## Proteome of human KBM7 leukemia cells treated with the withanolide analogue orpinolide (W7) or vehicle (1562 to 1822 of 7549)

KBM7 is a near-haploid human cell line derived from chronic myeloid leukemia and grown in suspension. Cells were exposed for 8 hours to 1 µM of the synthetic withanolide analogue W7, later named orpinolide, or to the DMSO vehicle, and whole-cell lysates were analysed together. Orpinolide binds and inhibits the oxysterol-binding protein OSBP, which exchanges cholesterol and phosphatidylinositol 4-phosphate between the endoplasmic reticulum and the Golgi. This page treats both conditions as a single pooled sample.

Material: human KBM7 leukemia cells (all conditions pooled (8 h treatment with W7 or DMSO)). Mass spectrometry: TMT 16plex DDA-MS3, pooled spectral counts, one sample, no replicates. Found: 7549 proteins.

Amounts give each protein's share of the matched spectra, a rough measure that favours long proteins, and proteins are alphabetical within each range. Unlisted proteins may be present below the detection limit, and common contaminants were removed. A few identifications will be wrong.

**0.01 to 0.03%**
gene name,protein
AARS2,"Alanine--tRNA ligase, mitochondrial"
ABCF3,ATP-binding cassette sub-family F member 3
ABI1,Abl interactor 1
ABL1,Tyrosine-protein kinase ABL1
ACAT2,"Acetyl-CoA acetyltransferase, cytosolic"
ACBD3,Golgi resident protein GCP60
ACOX1,Peroxisomal acyl-coenzyme A oxidase 1
ACSL1,Long-chain-fatty-acid--CoA ligase 1
ADD1,Alpha-adducin
ADD2,Beta-adducin
ADD3,Gamma-adducin
ADH5,Alcohol dehydrogenase class-3
ADPRS,ADP-ribosylhydrolase ARH3
AFF4,AF4/FMR2 family member 4
AKR1A1,Aldo-keto reductase family 1 member A1
ANKFY1,Rabankyrin-5
ANKLE2,Ankyrin repeat and LEM domain-containing protein 2
AP2M1,AP-2 complex subunit mu
AP3B1,AP-3 complex subunit beta-1
APIP,Methylthioribulose-1-phosphate dehydratase
APMAP,Adipocyte plasma membrane-associated protein
APPL1,DCC-interacting protein 13-alpha
ARHGAP30,Rho GTPase-activating protein 30
ARHGAP35,Rho GTPase-activating protein 35
ARHGAP5,Rho GTPase-activating protein 5
ARID3A,AT-rich interactive domain-containing protein 3A
ASMTL,Probable bifunctional dTTP/UTP pyrophosphatase/methyltransferase protein
ATL3,Atlastin-3
ATP2C1,Calcium-transporting ATPase type 2C member 1
ATP5F1D,"ATP synthase F(1) complex subunit delta, mitochondrial"
ATP5PD,"ATP synthase peripheral stalk subunit d, mitochondrial"
BCAM,Basal cell adhesion molecule
BIN2,Bridging integrator 2
CAMSAP1,Calmodulin-regulated spectrin-associated protein 1
CAPZA2,F-actin-capping protein subunit alpha-2
CBX3,Chromobox protein homolog 3
CBX5,Chromobox protein homolog 5
CCDC88C,Protein Daple
CD2AP,CD2-associated protein
CD44,CD44 antigen
CDC73,Parafibromin
CDK13,Cyclin-dependent kinase 13
CEP131,Centrosomal protein of 131 kDa
CHD1L,Chromodomain-helicase-DNA-binding protein 1-like
CHTOP,Chromatin target of PRMT1 protein
CIZ1,Cip1-interacting zinc finger protein
CLINT1,Clathrin interactor 1
COLGALT1,Procollagen galactosyltransferase 1
COPS3,COP9 signalosome complex subunit 3
COTL1,Coactosin-like protein
COX5A,"Cytochrome c oxidase subunit 5A, mitochondrial"
CPD,Carboxypeptidase D
CRLF3,Cytokine receptor-like factor 3
CROCC,Rootletin
CSTF1,Cleavage stimulation factor subunit 1
CWF19L1,CWF19-like protein 1
CYB5R3,NADH-cytochrome b5 reductase 3
DCAF13,DDB1- and CUL4-associated factor 13
DMXL2,DmX-like protein 2
DRAP1,Dr1-associated corepressor
EDF1,Endothelial differentiation-related factor 1
EHBP1,EH domain-binding protein 1
EHD1,EH domain-containing protein 1
EIF2B3,Translation initiation factor eIF2B subunit gamma
EIF2B4,Translation initiation factor eIF2B subunit delta
EIF6,Eukaryotic translation initiation factor 6
ERP44,Endoplasmic reticulum resident protein 44
ESD,S-formylglutathione hydrolase
EXOSC2,Exosome complex component RRP4
EXOSC6,Exosome complex component MTR3
FCHSD2,F-BAR and double SH3 domains protein 2
FDFT1,Squalene synthase
FERMT3,Fermitin family homolog 3
FKBP10,Peptidyl-prolyl cis-trans isomerase FKBP10
FTO,Alpha-ketoglutarate-dependent dioxygenase FTO
GAK,Cyclin-G-associated kinase
GALNT2,Polypeptide N-acetylgalactosaminyltransferase 2
GDI1,Rab GDP dissociation inhibitor alpha
GLA,Alpha-galactosidase A
GNAS,Guanine nucleotide-binding protein G(s) subunit alpha isoforms short
GOT1,"Aspartate aminotransferase, cytoplasmic"
GPX4,Phospholipid hydroperoxide glutathione peroxidase GPX4
GRB2,Growth factor receptor-bound protein 2
GRPEL1,"GrpE protein homolog 1, mitochondrial"
GTF2E1,General transcription factor IIE subunit 1
GTPBP1,GTP-binding protein 1
GYG1,Glycogenin-1
HAUS6,HAUS augmin-like complex subunit 6
HBS1L,HBS1-like protein
HDAC6,Protein deacetylase HDAC6
HGH1,Protein HGH1 homolog
HIBCH,"3-hydroxyisobutyryl-CoA hydrolase, mitochondrial"
HIP1,Huntingtin-interacting protein 1
HIP1R,Huntingtin-interacting protein 1-related protein
HMOX2,Heme oxygenase 2
HPCAL1,Hippocalcin-like protein 1
HSPB1,Heat shock protein beta-1
IDH3B,"Isocitrate dehydrogenase [NAD] subunit beta, mitochondrial"
IL16,Pro-interleukin-16
ILKAP,Integrin-linked kinase-associated serine/threonine phosphatase 2C
INPPL1,"Phosphatidylinositol 3,4,5-trisphosphate 5-phosphatase 2"
INTS1,Integrator complex subunit 1
ITM2A,Integral membrane protein 2A
ITPA,Inosine triphosphate pyrophosphatase
ITPR1,"Inositol 1,4,5-trisphosphate-gated calcium channel ITPR1"
ITPRID2,Protein ITPRID2
ITSN2,Intersectin-2
KIF14,Kinesin-like protein KIF14
KIF21A,Kinesin-like protein KIF21A
KMT2B,Histone-lysine N-methyltransferase 2B
KNTC1,Kinetochore-associated protein 1
LACTB2,Endoribonuclease LACTB2
LAMB1,Laminin subunit beta-1
LARP4B,La-related protein 4B
LEMD3,Inner nuclear membrane protein Man1
LNPEP,Leucyl-cystinyl aminopeptidase
LRRC40,Leucine-rich repeat-containing protein 40
LSG1,Large subunit GTPase 1 homolog
LSS,Lanosterol synthase
MAGOH,Protein mago nashi homolog
MAN2B1,Lysosomal alpha-mannosidase
MAPK1,Mitogen-activated protein kinase 1
MARCKSL1,MARCKS-related protein
MBNL1,Muscleblind-like protein 1
MBP,Myelin basic protein
MCAM,Cell surface glycoprotein MUC18
MCCC2,"Methylcrotonoyl-CoA carboxylase beta chain, mitochondrial"
MCM3AP,Germinal-center associated nuclear protein
MEPCE,7SK snRNA methylphosphate capping enzyme
MIDEAS,Mitotic deacetylase-associated SANT domain protein
MMUT,"Methylmalonyl-CoA mutase, mitochondrial"
MOV10,Helicase MOV-10
MPRIP,Myosin phosphatase Rho-interacting protein
MRI1,Methylthioribose-1-phosphate isomerase
NAE1,NEDD8-activating enzyme E1 regulatory subunit
NANS,N-acetylneuraminate-9-phosphate synthase
NCLN,BOS complex subunit NCLN
NDRG1,Protein NDRG1
NEK9,Serine/threonine-protein kinase Nek9
NELFA,Negative elongation factor A
NELFE,Negative elongation factor E
NEMF,Ribosome quality control complex subunit NEMF
NF1,Neurofibromin
NFKB2,Nuclear factor NF-kappa-B p100 subunit
NFX1,Transcriptional repressor NF-X1
NSD2,Histone-lysine N-methyltransferase NSD2
NSMAF,Protein FAN
NUP88,Nuclear pore complex protein Nup88
NVL,Nuclear valosin-containing protein-like
NXF1,Nuclear RNA export factor 1
OGFR,Opioid growth factor receptor
OXR1,Oxidation resistance protein 1
OXSR1,Serine/threonine-protein kinase OSR1
PAF1,RNA polymerase II-associated factor 1 homolog
PALM2AKAP2,PALM2-AKAP2 fusion protein
PALS2,Protein PALS2
PARD3,Partitioning defective 3 homolog
PCCA,"Propionyl-CoA carboxylase alpha chain, mitochondrial"
PHF14,PHD finger protein 14
PHPT1,14 kDa phosphohistidine phosphatase
PI4KA,Phosphatidylinositol 4-kinase alpha
PIK3C3,Phosphatidylinositol 3-kinase catalytic subunit type 3
PITPNB,Phosphatidylinositol transfer protein beta isoform
PLCB3,"1-phosphatidylinositol 4,5-bisphosphate phosphodiesterase beta-3"
PLPBP,Pyridoxal phosphate homeostasis protein
PLS1,Plastin-1
PMPCB,Mitochondrial-processing peptidase subunit beta
POLE,DNA polymerase epsilon catalytic subunit A
POLR3A,DNA-directed RNA polymerase III subunit RPC1
PPP2R2A,Serine/threonine-protein phosphatase 2A 55 kDa regulatory subunit B alpha isoform
PPP4C,Serine/threonine-protein phosphatase 4 catalytic subunit
PRDX2,Peroxiredoxin-2
PRDX3,"Thioredoxin-dependent peroxide reductase, mitochondrial"
PRKACA,cAMP-dependent protein kinase catalytic subunit alpha
PRPF31,U4/U6 small nuclear ribonucleoprotein Prp31
PRPF39,Pre-mRNA-processing factor 39
PRR14L,Protein PRR14L
PSMB2,Proteasome subunit beta type-2
PSMB5,Proteasome subunit beta type-5
PSMD10,26S proteasome non-ATPase regulatory subunit 10
PTPN23,Tyrosine-protein phosphatase non-receptor type 23
PTPRF,Receptor-type tyrosine-protein phosphatase F
PUS7,Pseudouridylate synthase 7 homolog
PWP2,Periodic tryptophan protein 2 homolog
RAB3GAP1,Rab3 GTPase-activating protein catalytic subunit
RABEP2,Rab GTPase-binding effector protein 2
RABGAP1,Rab GTPase-activating protein 1
RAE1,mRNA export factor RAE1
RAI1,Retinoic acid-induced protein 1
RBM34,RNA-binding protein 34
RELA,Transcription factor p65
RFC3,Replication factor C subunit 3
RHOG,Rho-related GTP-binding protein RhoG
RNF169,E3 ubiquitin-protein ligase RNF169
RNF214,RING finger protein 214
RP2,Protein XRP2
RPL14,Large ribosomal subunit protein eL14
RPL29,Large ribosomal subunit protein eL29
RPLP1,Large ribosomal subunit protein P1
RREB1,Ras-responsive element-binding protein 1
RRP9,U3 small nucleolar RNA-interacting protein 2
RTN4,Reticulon-4
RTRAF,"RNA transcription, translation and transport factor protein"
SACM1L,Phosphatidylinositol-3-phosphatase SAC1
SAP18,Histone deacetylase complex subunit SAP18
SARNP,SAP domain-containing ribonucleoprotein
SBNO1,Protein strawberry notch homolog 1
SCFD1,Sec1 family domain-containing protein 1
SCRN1,Secernin-1
SDF4,45 kDa calcium-binding protein
SEC23IP,SEC23-interacting protein
SETDB1,Histone-lysine N-methyltransferase SETDB1
SH3BGRL3,SH3 domain-binding glutamic acid-rich-like protein 3
SIPA1,Signal-induced proliferation-associated protein 1
SLMAP,Sarcolemmal membrane-associated protein
SMARCA1,SWI/SNF-related matrix-associated actin-dependent regulator of chromatin subfamily A member 1
SMC5,Structural maintenance of chromosomes protein 5
SMC6,Structural maintenance of chromosomes protein 6
SNRPG,Small nuclear ribonucleoprotein G
SPAG5,Sperm-associated antigen 5
SPN,Leukosialin
SPTLC2,Serine palmitoyltransferase 2
SQOR,"Sulfide:quinone oxidoreductase, mitochondrial"
SQSTM1,Sequestosome-1
SRSF2,Serine/arginine-rich splicing factor 2
SRSF9,Serine/arginine-rich splicing factor 9
STOM,Stomatin
STT3A,Dolichyl-diphosphooligosaccharide--protein glycosyltransferase subunit STT3A
STT3B,Dolichyl-diphosphooligosaccharide--protein glycosyltransferase subunit STT3B
SUGP2,SURP and G-patch domain-containing protein 2
SVIL,Supervillin
TAOK1,Serine/threonine-protein kinase TAO1
TBC1D15,TBC1 domain family member 15
TBC1D5,TBC1 domain family member 5
TBCD,Tubulin-specific chaperone D
TBXAS1,Thromboxane-A synthase
TEX10,Testis-expressed protein 10
TFIP11,Tuftelin-interacting protein 11
TIAL1,Nucleolysin TIAR
TM9SF2,Transmembrane 9 superfamily member 2
TRIM25,E3 ubiquitin/ISG15 ligase TRIM25
TSNAX,Translin-associated protein X
TTC27,Tetratricopeptide repeat protein 27
TUBB6,Tubulin beta-6 chain
TUT4,Terminal uridylyltransferase 4
TUT7,Terminal uridylyltransferase 7
UBR7,Putative E3 ubiquitin-protein ligase UBR7
UQCRB,Cytochrome b-c1 complex subunit 7
USP36,Ubiquitin carboxyl-terminal hydrolase 36
USP48,Ubiquitin carboxyl-terminal hydrolase 48
VPS13A,Intermembrane lipid transfer protein VPS13A
VPS26A,Vacuolar protein sorting-associated protein 26A
WASHC5,WASH complex subunit 5
WDFY4,WD repeat- and FYVE domain-containing protein 4
WDR3,WD repeat-containing protein 3
WDR36,WD repeat-containing protein 36
WDR46,WD repeat-containing protein 46
WIZ,Protein Wiz
WTAP,Pre-mRNA-splicing regulator WTAP
ZCCHC8,Zinc finger CCHC domain-containing protein 8
ZNF148,Zinc finger protein 148